== AHCTF1, AT-hook containing transcription factor 1, Chlorocebus sabaeus ==

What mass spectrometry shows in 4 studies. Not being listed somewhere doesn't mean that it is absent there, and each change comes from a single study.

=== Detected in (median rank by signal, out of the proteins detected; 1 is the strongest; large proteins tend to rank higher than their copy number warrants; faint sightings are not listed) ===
- Vero E6 cells (Chlorocebus sabaeus with Severe acute respiratory syndrome coronavirus 2): rank 1100 of 4400 (3 studies, 890 to 2000)
- Vero E6 cells: rank 1300 of 5100 (2 studies, 1000 to 1500)
- COS-7 cells: rank 2000 of 7900 (1 study)